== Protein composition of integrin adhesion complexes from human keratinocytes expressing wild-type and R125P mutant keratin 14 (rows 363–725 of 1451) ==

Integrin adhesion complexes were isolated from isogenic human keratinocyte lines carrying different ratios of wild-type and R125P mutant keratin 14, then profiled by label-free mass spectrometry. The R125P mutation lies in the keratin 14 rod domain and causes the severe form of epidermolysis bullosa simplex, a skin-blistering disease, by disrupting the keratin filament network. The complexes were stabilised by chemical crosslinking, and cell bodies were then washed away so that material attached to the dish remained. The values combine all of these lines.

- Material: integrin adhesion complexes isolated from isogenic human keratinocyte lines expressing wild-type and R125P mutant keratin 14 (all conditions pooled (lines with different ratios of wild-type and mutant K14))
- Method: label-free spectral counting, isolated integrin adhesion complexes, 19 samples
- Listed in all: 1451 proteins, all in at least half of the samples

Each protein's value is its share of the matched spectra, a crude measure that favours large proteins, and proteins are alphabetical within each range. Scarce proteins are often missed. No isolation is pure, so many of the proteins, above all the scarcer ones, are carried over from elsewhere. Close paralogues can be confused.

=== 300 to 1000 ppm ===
- Acetyl-CoA carboxylase 1 (ACACA) [usual location: cytoplasm and cytosol]
- Actin-like protein 6A (ACTL6A) [usual location: nucleus]
- A disintegrin and metalloproteinase with thrombospondin motifs 1 (ADAMTS1) [usual location: secreted and extracellular space]
- Annexin A11 (ANXA11) [usual location: cytoplasm and melanosome]
- Annexin A5 (ANXA5)
- ADP-ribosylation factor 1 (ARF1) [usual location: Golgi and synapse]
- Actin-related protein 2/3 complex subunit 1A (ARPC1A) [usual location: cytoplasm and cytoskeleton]
- Actin-related protein 2/3 complex subunit 3 (ARPC3) [usual location: cytoplasm and cytoskeleton]
- Actin-related protein 2/3 complex subunit 4 (ARPC4) [usual location: cytoplasm and cytoskeleton]
- BAR/IMD domain-containing adapter protein 2 (BAIAP2) [usual location: cytoplasm and membrane]
- Mitotic checkpoint protein BUB3 (BUB3) [usual location: nucleus and chromosome]
- Complement C4-A (C4A) [usual location: secreted and synapse]
- T-complex protein 1 subunit epsilon (CCT5) [usual location: cytoplasm and cytoskeleton]
- Cadherin-1 (CDH1) [usual location: cell junction and adherens junction]
- CCAAT/enhancer-binding protein zeta (CEBPZ) [usual location: nucleus]
- Copine-3 (CPNE3) [usual location: nucleus and cytoplasm]
- Casein kinase II subunit alpha (CSNK2A1) [usual location: nucleus]
- Cytoplasmic FMR1-interacting protein 1 (CYFIP1) [usual location: cytoplasm and perinuclear region]
- Drebrin (DBN1) [usual location: cytoplasm and cell projection]
- Dynactin subunit 1 (DCTN1) [usual location: cytoplasm and cytoskeleton]
- ATP-dependent RNA helicase DDX1 (DDX1) [usual location: nucleus and cytoplasm]
- ATP-dependent RNA helicase DDX18 (DDX18) [usual location: nucleus and nucleolus]
- Probable ATP-dependent RNA helicase DDX27 (DDX27) [usual location: nucleus and nucleolus]
- Eukaryotic translation initiation factor 3 subunit E (EIF3E) [usual location: cytoplasm and nucleus]
- Eukaryotic translation initiation factor 3 subunit L (EIF3L) [usual location: cytoplasm]
- Eukaryotic translation initiation factor 5A-1 (EIF5A) [usual location: cytoplasm and nucleus]
- Eukaryotic translation initiation factor 6 (EIF6) [usual location: cytoplasm and nucleus]
- ELAV-like protein 1 (ELAVL1) [usual location: cytoplasm and nucleus]
- ELKS/Rab6-interacting/CAST family member 1 (ERC1) [usual location: cytoplasm and cytoskeleton]
- Protein FAM83A (FAM83A) [usual location: cytoplasm]
- Protein flightless-1 homolog (FLII) [usual location: nucleus and cytoplasm]
- Ras GTPase-activating protein-binding protein 1 (G3BP1) [usual location: cytoplasm and cytosol]
- Histone H2A type 1-D (H2AC7) [usual location: nucleus and chromosome]
- Histone H2B type 1-D (H2BC5) [usual location: nucleus and chromosome]
- Endoplasmin (HSP90B1) [usual location: endoplasmic reticulum and sarcoplasmic reticulum lumen]
- Heat shock-related 70 kDa protein 2 (HSPA2) [usual location: cytoplasm and cytoskeleton]
- Heat shock 70 kDa protein 4 (HSPA4) [usual location: cytoplasm]
- Importin-5 (IPO5) [usual location: cytoplasm and nucleus]
- Integrin beta-1 (ITGB1) [usual location: cell membrane and cell projection]
- Ribosomal biogenesis protein LAS1L (LAS1L) [usual location: nucleus and nucleolus]
- Galectin-1 (LGALS1) [usual location: secreted and extracellular space]
- Microtubule-associated protein RP/EB family member 1 (MAPRE1) [usual location: cytoplasm and cytoskeleton]
- Double-strand break repair protein MRE11 (MRE11) [usual location: nucleus and chromosome]
- C-1-tetrahydrofolate synthase, cytoplasmic (MTHFD1) [usual location: cytoplasm]
- Exosome RNA helicase MTR4 (MTREX) [usual location: nucleus and nucleoplasm]
- Unconventional myosin-VI (MYO6) [usual location: Golgi and nucleus]
- Nucleoside diphosphate kinase A (NME1) [usual location: cytoplasm and nucleus]
- Neuromedin-U (NMU) [usual location: secreted]
- Nucleolar protein 11 (NOL11) [usual location: nucleus and nucleolus]
- RNA cytosine C(5)-methyltransferase NSUN2 (NSUN2) [usual location: nucleus and nucleolus]
- Nuclear pore complex protein Nup153 (NUP153) [usual location: nucleus and nuclear pore complex]
- Sister chromatid cohesion protein PDS5 homolog A (PDS5A) [usual location: nucleus]
- Pescadillo homolog (PES1) [usual location: nucleus and nucleolus]
- Profilin-1 (PFN1) [usual location: cytoplasm and cytoskeleton]
- Pleckstrin homology-like domain family B member 2 (PHLDB2) [usual location: cytoplasm and cell cortex]
- Protein phosphatase 1 regulatory subunit 12A (PPP1R12A) [usual location: cytoplasm and cytoskeleton]
- Protein arginine N-methyltransferase 5 (PRMT5) [usual location: cytoplasm and nucleus]
- Serine protease 23 (PRSS23) [usual location: secreted]
- Proteasome subunit alpha type-7 (PSMA7) [usual location: cytoplasm and nucleus]
- 26S proteasome non-ATPase regulatory subunit 13 (PSMD13)
- Paxillin (PXN) [usual location: cytoplasm and cytoskeleton]
- Glycogen phosphorylase, brain form (PYGB)
- Glycogen phosphorylase, liver form (PYGL) [usual location: cytoplasm and cytosol]
- mRNA export factor RAE1 (RAE1) [usual location: cytoplasm and nucleus]
- Ran GTPase-activating protein 1 (RANGAP1) [usual location: cytoplasm and nucleus]
- Histone-binding protein RBBP7 (RBBP7) [usual location: nucleus]
- Large ribosomal subunit protein eL15 (RPL15) [usual location: cytoplasm]
- Large ribosomal subunit protein eL20 (RPL18A) [usual location: cytoplasm]
- Large ribosomal subunit protein uL30 (RPL7) [usual location: cytoplasm]
- Large ribosomal subunit protein eL8 (RPL7A) [usual location: cytoplasm]
- Large ribosomal subunit protein uL2 (RPL8) [usual location: cytoplasm]
- Large ribosomal subunit protein uL6 (RPL9) [usual location: cytoplasm]
- Small ribosomal subunit protein uS15 (RPS13) [usual location: cytoplasm and nucleus]
- Small ribosomal subunit protein uS8 (RPS15A) [usual location: cytoplasm and nucleus]
- Small ribosomal subunit protein uS9 (RPS16) [usual location: cytoplasm and nucleus]
- RNA-splicing ligase RtcB homolog (RTCB) [usual location: nucleus and cytoplasm]
- Sciellin (SCEL) [usual location: cytoplasm and membrane]
- Septin-10 (SEPTIN10) [usual location: cytoplasm and cytoskeleton]
- Splicing factor 3A subunit 1 (SF3A1) [usual location: nucleus]
- SWI/SNF complex subunit SMARCC2 (SMARCC2) [usual location: nucleus]
- Structural maintenance of chromosomes protein 4 (SMC4) [usual location: nucleus and cytoplasm]
- Structural maintenance of chromosomes flexible hinge domain-containing protein 1 (SMCHD1) [usual location: chromosome]
- Staphylococcal nuclease domain-containing protein 1 (SND1) [usual location: cytoplasm and nucleus]
- U5 small nuclear ribonucleoprotein 40 kDa protein (SNRNP40) [usual location: nucleus]
- Small nuclear ribonucleoprotein-associated proteins B and B' (SNRPB) [usual location: cytoplasm and cytosol]
- Small nuclear ribonucleoprotein Sm D2 (SNRPD2) [usual location: cytoplasm and cytosol]
- SNW domain-containing protein 1 (SNW1) [usual location: nucleus]
- FACT complex subunit SSRP1 (SSRP1) [usual location: nucleus and nucleolus]
- Signal transducer and activator of transcription 1-alpha/beta (STAT1) [usual location: cytoplasm and nucleus]
- Signal transducer and activator of transcription 3 (STAT3) [usual location: cytoplasm and nucleus]
- Thrombospondin type-1 domain-containing protein 4 (THSD4) [usual location: secreted and extracellular space]
- TRIO and F-actin-binding protein (TRIOBP) [usual location: nucleus and cytoplasm]
- Thioredoxin (TXN) [usual location: nucleus and cytoplasm]
- Ubiquitin carboxyl-terminal hydrolase 7 (USP7) [usual location: nucleus and cytoplasm]
- Ubiquitin carboxyl-terminal hydrolase 9X (USP9X) [usual location: cytoplasm and cytosol]
- Ribosome biogenesis protein WDR12 (WDR12) [usual location: nucleus and nucleolus]

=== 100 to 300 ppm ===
- Alanine--tRNA ligase, cytoplasmic (AARS1) [usual location: cytoplasm and nucleus]
- Protein ELYS (AHCTF1) [usual location: cytoplasm and nucleus]
- Aminoacyl tRNA synthase complex-interacting multifunctional protein 2 (AIMP2) [usual location: cytoplasm and cytosol]
- A-kinase anchor protein 9 (AKAP9) [usual location: Golgi and cytoplasm]
- Annexin A7 (ANXA7)
- Coatomer subunit delta (ARCN1) [usual location: cytoplasm and Golgi]
- Rho GDP-dissociation inhibitor 1 (ARHGDIA) [usual location: cytoplasm]
- Rho guanine nucleotide exchange factor 1 (ARHGEF1) [usual location: cytoplasm and membrane]
- Actin-related protein 2/3 complex subunit 5-like protein (ARPC5L) [usual location: cytoplasm and cytoskeleton]
- Sodium/potassium-transporting ATPase subunit alpha-1 (ATP1A1) [usual location: cell membrane and basolateral cell membrane]
- Bcl-2-associated transcription factor 1 (BCLAF1) [usual location: cytoplasm and nucleus]
- Ribosome biogenesis protein BOP1 (BOP1) [usual location: nucleus and nucleolus]
- Ribosome biogenesis protein BRX1 homolog (BRIX1) [usual location: nucleus and nucleolus]
- Calcyclin-binding protein (CACYBP) [usual location: nucleus and cytoplasm]
- Caldesmon (CALD1) [usual location: cytoplasm and cytoskeleton]
- Calcium/calmodulin-dependent protein kinase type II subunit gamma (CAMK2G) [usual location: sarcoplasmic reticulum membrane]
- Chromobox protein homolog 3 (CBX3) [usual location: nucleus]
- Cell division cycle and apoptosis regulator protein 1 (CCAR1) [usual location: cytoplasm and perinuclear region]
- CD151 antigen (CD151) [usual location: cell membrane]
- Cyclin-dependent kinase 1 (CDK1) [usual location: nucleus and cytoplasm]
- Tetranectin (CLEC3B) [usual location: secreted]
- Clathrin light chain B (CLTB) [usual location: cytoplasmic vesicle membrane and membrane]
- Cytosolic non-specific dipeptidase (CNDP2) [usual location: cytoplasm]
- Calponin-2 (CNN2)
- CCR4-NOT transcription complex subunit 9 (CNOT9) [usual location: nucleus and cytoplasm]
- Cordon-bleu protein-like 1 (COBLL1)
- Collagen alpha-1(VII) chain (COL7A1) [usual location: secreted and extracellular space]
- Coatomer subunit gamma-1 (COPG1) [usual location: cytoplasm and Golgi]
- Coronin-1B (CORO1B) [usual location: cytoplasm and cytoskeleton]
- Cleavage and polyadenylation specificity factor subunit 1 (CPSF1) [usual location: nucleus and nucleoplasm]
- Cleavage and polyadenylation specificity factor subunit 7 (CPSF7) [usual location: nucleus and cytoplasm]
- Crooked neck-like protein 1 (CRNKL1) [usual location: nucleus]
- Casein kinase I isoform delta (CSNK1D) [usual location: cytoplasm and nucleus]
- Cysteine and glycine-rich protein 2 (CSRP2) [usual location: nucleus]
- Cleavage stimulation factor subunit 1 (CSTF1) [usual location: nucleus]
- C-terminal-binding protein 2 (CTBP2) [usual location: nucleus and synapse]
- Catenin beta-1 (CTNNB1) [usual location: cytoplasm and nucleus]
- Cathepsin L2 (CTSV) [usual location: lysosome]
- Drebrin-like protein (DBNL) [usual location: cytoplasm and cytoskeleton]
- Dynactin subunit 2 (DCTN2) [usual location: cytoplasm and cytoskeleton]
- ATP-dependent RNA helicase DDX54 (DDX54) [usual location: nucleus and nucleolus]
- Dynein axonemal assembly factor 5 (DNAAF5) [usual location: cytoplasm and dynein axonemal particle]
- DnaJ homolog subfamily B member 1 (DNAJB1) [usual location: cytoplasm and nucleus]
- Dynamin-2 (DNM2) [usual location: cytoplasm and cytoskeleton]
- Desmocollin-2 (DSC2) [usual location: cell membrane and cell junction]
- Destrin (DSTN)
- EH domain-containing protein 1 (EHD1) [usual location: recycling endosome membrane and early endosome membrane]
- Eukaryotic translation initiation factor 2 subunit 1 (EIF2S1) [usual location: cytoplasm and stress granule]
- Eukaryotic translation initiation factor 3 subunit I (EIF3I) [usual location: cytoplasm]
- Eukaryotic translation initiation factor 4 gamma 2 (EIF4G2)
- Epidermal growth factor receptor kinase substrate 8-like protein 2 (EPS8L2) [usual location: cytoplasm and cell projection]
- Epithelial splicing regulatory protein 1 (ESRP1) [usual location: nucleus]
- Exosome complex component RRP41 (EXOSC4) [usual location: cytoplasm and nucleus]
- Fibulin-2 (FBLN2) [usual location: secreted and extracellular space]
- Fibroblast growth factor-binding protein 1 (FGFBP1) [usual location: secreted and extracellular space]
- Four and a half LIM domains protein 2 (FHL2) [usual location: cytoplasm and nucleus]
- Peptidyl-prolyl cis-trans isomerase FKBP4 (FKBP4) [usual location: cytoplasm and cytosol]
- Peptidyl-prolyl cis-trans isomerase FKBP5 (FKBP5) [usual location: cytoplasm and nucleus]
- Flotillin-2 (FLOT2) [usual location: cell membrane and membrane]
- Ferritin heavy chain (FTH1) [usual location: cytoplasm and lysosome]
- pre-rRNA 2'-O-ribose RNA methyltransferase FTSJ3 (FTSJ3) [usual location: nucleus and nucleolus]
- Far upstream element-binding protein 3 (FUBP3) [usual location: nucleus]
- Glucose-6-phosphate 1-dehydrogenase (G6PD) [usual location: cytoplasm and cytosol]
- H/ACA ribonucleoprotein complex subunit 1 (GAR1) [usual location: nucleus and nucleolus]
- Glycine--tRNA ligase (GARS1) [usual location: cytoplasm and cell projection]
- Rab GDP dissociation inhibitor beta (GDI2) [usual location: cytoplasm and membrane]
- Glutaredoxin-3 (GLRX3) [usual location: cytoplasm and cytosol]
- GMP synthase [glutamine-hydrolyzing] (GMPS) [usual location: cytoplasm and cytosol]
- Guanine nucleotide-binding protein G(I)/G(S)/G(T) subunit beta-1 (GNB1)
- Glucose-6-phosphate isomerase (GPI) [usual location: cytoplasm and secreted]
- Gelsolin (GSN) [usual location: cytoplasm and cytoskeleton]
- General transcription factor 3C polypeptide 1 (GTF3C1) [usual location: nucleus]
- Histone H1.4 (H1-4) [usual location: nucleus and chromosome]
- Histone H3.3 (H3-3A) [usual location: nucleus and chromosome]
- Host cell factor 1 (HCFC1) [usual location: cytoplasm and nucleus]
- Huntingtin-interacting protein 1-related protein (HIP1R) [usual location: cytoplasm and perinuclear region]
- High mobility group protein B1 (HMGB1) [usual location: nucleus and chromosome]
- Heterogeneous nuclear ribonucleoprotein A0 (HNRNPA0) [usual location: nucleus]
- Heterogeneous nuclear ribonucleoprotein D0 (HNRNPD) [usual location: nucleus and cytoplasm]
- Heterogeneous nuclear ribonucleoprotein H3 (HNRNPH3) [usual location: nucleus]
- Stress-70 protein, mitochondrial (HSPA9) [usual location: mitochondrion and nucleus]
- Insulin-like growth factor-binding protein 3 (IGFBP3) [usual location: secreted and nucleus]
- Lysine-specific histone demethylase 1A (KDM1A) [usual location: nucleus and chromosome]
- KH domain-containing, RNA-binding, signal transduction-associated protein 1 (KHDRBS1) [usual location: nucleus and cytoplasm]
- Far upstream element-binding protein 2 (KHSRP) [usual location: nucleus and cytoplasm]
- Kinesin-1 heavy chain (KIF5B) [usual location: cytoplasm and cytoskeleton]
- Importin subunit alpha-1 (KPNA2) [usual location: cytoplasm and nucleus]
- Keratin, type II cytoskeletal 4 (KRT4)
- Kinectin (KTN1) [usual location: endoplasmic reticulum]
- Laminin subunit beta-2 (LAMB2) [usual location: secreted and extracellular space]
- Inner nuclear membrane protein Man1 (LEMD3) [usual location: nucleus]
- Galectin-3 (LGALS3) [usual location: cytoplasm and nucleus]
- Leucine-rich repeat-containing protein 59 (LRRC59) [usual location: microsome membrane and endoplasmic reticulum]
- Mitotic spindle assembly checkpoint protein MAD1 (MAD1L1) [usual location: nucleus and chromosome]
- Mitogen-activated protein kinase 1 (MAPK1) [usual location: cytoplasm and cytoskeleton]
- DNA replication licensing factor MCM3 (MCM3) [usual location: nucleus and chromosome]
- DNA replication licensing factor MCM5 (MCM5) [usual location: nucleus and chromosome]
- DNA replication licensing factor MCM6 (MCM6) [usual location: nucleus and chromosome]
- DNA replication licensing factor MCM7 (MCM7) [usual location: nucleus and chromosome]
- Proliferation marker protein Ki-67 (MKI67) [usual location: chromosome and nucleus]
- Myeloid leukemia factor 2 (MLF2) [usual location: cytoplasm and nucleus]
- DNA mismatch repair protein Msh2 (MSH2) [usual location: nucleus and chromosome]
- Unconventional myosin-Id (MYO1D) [usual location: cytoplasm and perikaryon]
- Unconventional myosin-Ie (MYO1E) [usual location: cytoplasm and cytoskeleton]
- Nucleosome assembly protein 1-like 1 (NAP1L1) [usual location: nucleus and melanosome]
- Asparagine--tRNA ligase, cytoplasmic (NARS1) [usual location: cytoplasm]
- Nuclear cap-binding protein subunit 1 (NCBP1) [usual location: nucleus and cytoplasm]
- Nck-associated protein 1 (NCKAP1) [usual location: cell membrane and cell projection]
- Protein NDRG1 (NDRG1) [usual location: cytoplasm and cytosol]
- Nidogen-2 (NID2) [usual location: secreted and extracellular space]
- Nucleoside diphosphate kinase B (NME2) [usual location: cytoplasm and cell projection]
- Nucleolar complex protein 4 homolog (NOC4L) [usual location: nucleus and nucleolus]
- Nucleolar protein 6 (NOL6) [usual location: nucleus and nucleolus]
- Polynucleotide 5'-hydroxyl-kinase NOL9 (NOL9) [usual location: nucleus and nucleolus]
- Puromycin-sensitive aminopeptidase (NPEPPS) [usual location: cytoplasm and cytosol]
- Nuclear migration protein nudC (NUDC) [usual location: cytoplasm and cytoskeleton]
- Nuclear pore complex protein Nup133 (NUP133) [usual location: nucleus and nuclear pore complex]
- Nuclear pore complex protein Nup160 (NUP160) [usual location: nucleus and nuclear pore complex]
- Nucleoporin p54 (NUP54) [usual location: nucleus and nuclear pore complex]
- Nuclear pore complex protein Nup85 (NUP85) [usual location: nucleus and nuclear pore complex]
- Nuclear pore complex protein Nup88 (NUP88) [usual location: nucleus and nuclear pore complex]
- 2'-5'-oligoadenylate synthase 3 (OAS3) [usual location: cytoplasm and nucleus]
- UDP-N-acetylglucosamine--peptide N-acetylglucosaminyltransferase 110 kDa subunit (OGT) [usual location: nucleus and cytoplasm]
- Ubiquitin thioesterase OTUB1 (OTUB1) [usual location: cytoplasm]
- Protein disulfide-isomerase (P4HB) [usual location: endoplasmic reticulum and melanosome]
- Polyadenylate-binding protein 4 (PABPC4) [usual location: cytoplasm]
- PALM2-AKAP2 fusion protein (PALM2AKAP2) [usual location: apical cell membrane]
- Alpha-parvin (PARVA) [usual location: cell junction and focal adhesion]
- Poly(rC)-binding protein 2 (PCBP2) [usual location: nucleus and cytoplasm]
- Protein-L-isoaspartate(D-aspartate) O-methyltransferase (PCMT1) [usual location: cytoplasm and cytosol]
- Protein disulfide-isomerase A3 (PDIA3) [usual location: endoplasmic reticulum and melanosome]
- PDZ and LIM domain protein 5 (PDLIM5) [usual location: postsynaptic density and presynapse]
- D-3-phosphoglycerate dehydrogenase (PHGDH)
- Protein PML (PML) [usual location: nucleus and nucleoplasm]
- DNA-directed RNA polymerases I and III subunit RPAC1 (POLR1C) [usual location: nucleus and nucleolus]
- Periostin (POSTN) [usual location: Golgi and secreted]
- Inorganic pyrophosphatase (PPA1) [usual location: cytoplasm]
- Liprin-alpha-1 (PPFIA1) [usual location: cytoplasm and cell cortex]
- Peptidyl-prolyl cis-trans isomerase-like 1 (PPIL1) [usual location: nucleus]
- Serine/threonine-protein phosphatase PP1-beta catalytic subunit (PPP1CB) [usual location: cytoplasm and nucleus]
- Serine/threonine-protein phosphatase 2A catalytic subunit beta isoform (PPP2CB) [usual location: cytoplasm and nucleus]
- Peroxiredoxin-5, mitochondrial (PRDX5) [usual location: mitochondrion and cytoplasm]
- U4/U6 small nuclear ribonucleoprotein Prp4 (PRPF4) [usual location: nucleus]
- Pre-mRNA-processing factor 6 (PRPF6) [usual location: nucleus and nucleoplasm]
- Proteasome subunit alpha type-1 (PSMA1) [usual location: cytoplasm and nucleus]
- Proteasome subunit alpha type-2 (PSMA2) [usual location: cytoplasm and nucleus]
- Proteasome subunit alpha type-3 (PSMA3) [usual location: cytoplasm and nucleus]
- Proteasome subunit alpha type-4 (PSMA4) [usual location: cytoplasm and nucleus]
- Proteasome subunit alpha type-6 (PSMA6) [usual location: cytoplasm and nucleus]
- Proteasome subunit beta type-1 (PSMB1) [usual location: cytoplasm and nucleus]
- Proteasome subunit beta type-3 (PSMB3) [usual location: cytoplasm and nucleus]
- Proteasome subunit beta type-4 (PSMB4) [usual location: cytoplasm and nucleus]
- Proteasome subunit beta type-5 (PSMB5) [usual location: cytoplasm and nucleus]
- 26S proteasome regulatory subunit 4 (PSMC1) [usual location: cytoplasm and nucleus]
- 26S proteasome regulatory subunit 7 (PSMC2) [usual location: cytoplasm]
- 26S proteasome regulatory subunit 6B (PSMC4) [usual location: cytoplasm and nucleus]
- 26S proteasome regulatory subunit 8 (PSMC5) [usual location: cytoplasm and nucleus]
- 26S proteasome regulatory subunit 10B (PSMC6) [usual location: cytoplasm and nucleus]
- 26S proteasome non-ATPase regulatory subunit 11 (PSMD11) [usual location: nucleus and cytoplasm]
- Proteasome activator complex subunit 3 (PSME3) [usual location: nucleus and cytoplasm]
- Parathyroid hormone-related protein (PTHLH) [usual location: secreted and cytoplasm]
- Focal adhesion kinase 1 (PTK2) [usual location: cell junction and focal adhesion]
- Poly(U)-binding-splicing factor PUF60 (PUF60) [usual location: nucleus]
- Peroxidasin homolog (PXDN) [usual location: secreted and extracellular space]
- Ras-related C3 botulinum toxin substrate 1 (RAC1) [usual location: cell membrane and melanosome]
- Small ribosomal subunit protein RACK1 (RACK1) [usual location: cell membrane and cytoplasm]
- Double-strand-break repair protein rad21 homolog (RAD21) [usual location: nucleus and chromosome]
- RNA-binding protein 25 (RBM25) [usual location: nucleus and cytoplasm]
- RNA-binding protein 39 (RBM39) [usual location: nucleus]
- RNA-binding protein 4 (RBM4) [usual location: nucleus and nucleolus]
- RNA-binding protein 8A (RBM8A) [usual location: nucleus and cytoplasm]
- RNA-binding motif protein, X chromosome (RBMX) [usual location: nucleus]
- Protein RCC2 (RCC2) [usual location: nucleus and nucleolus]
- Telomere-associated protein RIF1 (RIF1) [usual location: nucleus and chromosome]
- Rho-associated protein kinase 2 (ROCK2) [usual location: cytoplasm and cell membrane]
- Replication protein A 70 kDa DNA-binding subunit (RPA1) [usual location: nucleus and pml body]
- Large ribosomal subunit protein uL16 (RPL10) [usual location: cytoplasm]
- Large ribosomal subunit protein uL5 (RPL11) [usual location: nucleus and nucleolus]
- Large ribosomal subunit protein eL13 (RPL13) [usual location: cytoplasm]
- Large ribosomal subunit protein uL13 (RPL13A) [usual location: cytoplasm]
- Large ribosomal subunit protein eL18 (RPL18) [usual location: cytoplasm and cytosol]
- Large ribosomal subunit protein uL14 (RPL23) [usual location: cytoplasm]
- Large ribosomal subunit protein eL24 (RPL24) [usual location: cytoplasm]
- Large ribosomal subunit protein eL27 (RPL27) [usual location: cytoplasm and cytosol]
- Large ribosomal subunit protein eL28 (RPL28) [usual location: cytoplasm]
- Large ribosomal subunit protein eL33 (RPL35A) [usual location: cytoplasm]
- Large ribosomal subunit protein uL4 (RPL4) [usual location: cytoplasm]
- Large ribosomal subunit protein uL18 (RPL5) [usual location: cytoplasm and nucleus]
- Large ribosomal subunit protein eL6 (RPL6) [usual location: cytoplasm and cytosol]
- Small ribosomal subunit protein eS10 (RPS10) [usual location: cytoplasm and nucleus]
- Small ribosomal subunit protein uS11 (RPS14) [usual location: cytoplasm and nucleus]
- Small ribosomal subunit protein uS13 (RPS18) [usual location: cytoplasm]
- Small ribosomal subunit protein eS19 (RPS19) [usual location: cytoplasm and nucleus]
- Small ribosomal subunit protein uS5 (RPS2) [usual location: cytoplasm and nucleus]
- Small ribosomal subunit protein uS10 (RPS20) [usual location: cytoplasm]
- Small ribosomal subunit protein eS24 (RPS24) [usual location: cytoplasm and nucleus]
- Small ribosomal subunit protein eS25 (RPS25) [usual location: cytoplasm]
- Small ribosomal subunit protein eS27 (RPS27) [usual location: cytoplasm and nucleus]
- Small ribosomal subunit protein eS4, X isoform (RPS4X) [usual location: cytoplasm and nucleus]
- Small ribosomal subunit protein eS6 (RPS6) [usual location: cytoplasm and nucleus]
- Ribosomal protein S6 kinase alpha-1 (RPS6KA1) [usual location: nucleus and cytoplasm]
- Small ribosomal subunit protein uS2 (RPSA) [usual location: cell membrane and cytoplasm]
- Ribonucleoside-diphosphate reductase large subunit (RRM1) [usual location: cytoplasm]
- RRP12-like protein (RRP12) [usual location: nucleus and nucleolus]
- Ribosomal RNA processing protein 1 homolog B (RRP1B) [usual location: nucleus and nucleolus]
- U3 small nucleolar RNA-interacting protein 2 (RRP9) [usual location: nucleus and nucleolus]
- Protein S100-A11 (S100A11) [usual location: cytoplasm and nucleus]
- Protein SEC13 homolog (SEC13) [usual location: cytoplasmic vesicle and copii-coated vesicle membrane]
- Protein transport protein Sec23B (SEC23B) [usual location: cytoplasmic vesicle and copii-coated vesicle membrane]
- Protein transport protein Sec24C (SEC24C) [usual location: cytoplasmic vesicle and copii-coated vesicle membrane]
- Semaphorin-3A (SEMA3A) [usual location: secreted]
- Septin-11 (SEPTIN11) [usual location: cytoplasm and cytoskeleton]
- Serpin B6 (SERPINB6) [usual location: cytoplasm]
- Serpin H1 (SERPINH1) [usual location: endoplasmic reticulum]
- Splicing factor 3A subunit 3 (SF3A3) [usual location: nucleus]
- Splicing factor 3B subunit 2 (SF3B2) [usual location: nucleus]
- Large neutral amino acids transporter small subunit 1 (SLC7A5) [usual location: apical cell membrane and cell membrane]
- STE20-like serine/threonine-protein kinase (SLK) [usual location: cytoplasm]
- SWI/SNF-related matrix-associated actin-dependent regulator of chromatin subfamily A member 4 (SMARCA4) [usual location: nucleus]
- SWI/SNF-related matrix-associated actin-dependent regulator of chromatin subfamily D member 2 (SMARCD2) [usual location: nucleus]
- U2 small nuclear ribonucleoprotein A' (SNRPA1) [usual location: nucleus]
- U2 small nuclear ribonucleoprotein B'' (SNRPB2) [usual location: nucleus]
- Small nuclear ribonucleoprotein Sm D1 (SNRPD1) [usual location: cytoplasm and cytosol]
- Small nuclear ribonucleoprotein Sm D3 (SNRPD3) [usual location: cytoplasm and cytosol]
- Small nuclear ribonucleoprotein E (SNRPE) [usual location: cytoplasm and cytosol]
- Beta-2-syntrophin (SNTB2) [usual location: membrane and cytoplasmic vesicle]
- Serine/arginine repetitive matrix protein 2 (SRRM2) [usual location: nucleus]
- Serine/arginine-rich splicing factor 1 (SRSF1) [usual location: cytoplasm and nucleus]
- Serine/arginine-rich splicing factor 3 (SRSF3) [usual location: nucleus and cytoplasm]
- Serine/arginine-rich splicing factor 6 (SRSF6) [usual location: nucleus]
- Serine/arginine-rich splicing factor 7 (SRSF7) [usual location: nucleus and cytoplasm]
- Single-stranded DNA-binding protein, mitochondrial (SSBP1) [usual location: mitochondrion]
- Stress-induced-phosphoprotein 1 (STIP1) [usual location: cytoplasm and nucleus]
- Stomatin (STOM) [usual location: cell membrane and cytoplasm]
- Extracellular sulfatase Sulf-2 (SULF2) [usual location: endoplasmic reticulum and Golgi]
- Small ubiquitin-related modifier 1 (SUMO1) [usual location: nucleus and cytoplasm]
- Small ubiquitin-related modifier 2 (SUMO2) [usual location: nucleus and pml body]
- Switch-associated protein 70 (SWAP70) [usual location: cytoplasm and cell membrane]
- Heterogeneous nuclear ribonucleoprotein Q (SYNCRIP) [usual location: cytoplasm and microsome]
- TAR DNA-binding protein 43 (TARDBP) [usual location: nucleus and cytoplasm]
- F-box-like/WD repeat-containing protein TBL1XR1 (TBL1XR1) [usual location: nucleus]
- Treacle protein (TCOF1) [usual location: nucleus and nucleolus]
- Testin (TES) [usual location: cytoplasm and cell junction]
- THO complex subunit 2 (THOC2) [usual location: nucleus and cytoplasm]
- THO complex subunit 6 (THOC6) [usual location: nucleus]
- Thyroid hormone receptor-associated protein 3 (THRAP3) [usual location: nucleus and nucleoplasm]
- Tropomodulin-3 (TMOD3) [usual location: cytoplasm and cytoskeleton]
- DNA topoisomerase 2-alpha (TOP2A) [usual location: cytoplasm and nucleus]
- E3 ubiquitin/ISG15 ligase TRIM25 (TRIM25) [usual location: cytoplasm and stress granule]
- Tubulin--tyrosine ligase-like protein 12 (TTLL12) [usual location: cytoplasm and midbody]
- Tubulin alpha-4A chain (TUBA4A) [usual location: cytoplasm and cytoskeleton]
- Tubulin beta-6 chain (TUBB6) [usual location: cytoplasm and cytoskeleton]
- Twinfilin-1 (TWF1) [usual location: cytoplasm and cytoskeleton]
- Nucleolar transcription factor 1 (UBTF) [usual location: nucleus and nucleolus]
- Nucleolar pre-ribosomal-associated protein 1 (URB1) [usual location: nucleus and nucleolus]
- U3 small nucleolar RNA-associated protein 18 homolog (UTP18) [usual location: nucleus and nucleolus]
- Small subunit processome component 20 homolog (UTP20) [usual location: nucleus and nucleolus]
- Non-selective voltage-gated ion channel VDAC2 (VDAC2) [usual location: mitochondrion and membrane]
- Vacuolar protein sorting-associated protein 26A (VPS26A) [usual location: cytoplasm and endosome membrane]
- WD repeat-containing protein 36 (WDR36) [usual location: nucleus and nucleolus]
- WD repeat-containing protein 43 (WDR43) [usual location: nucleus and nucleolus]
- WD repeat-containing protein 46 (WDR46) [usual location: nucleus and nucleolus]
- WD repeat-containing protein 75 (WDR75) [usual location: nucleus and nucleolus]
- Exportin-T (XPOT) [usual location: nucleus and cytoplasm]
- Y-box-binding protein 1 (YBX1) [usual location: cytoplasm and nucleus]
- 14-3-3 protein gamma (YWHAG) [usual location: cytoplasm and cytosol]
- 14-3-3 protein eta (YWHAH)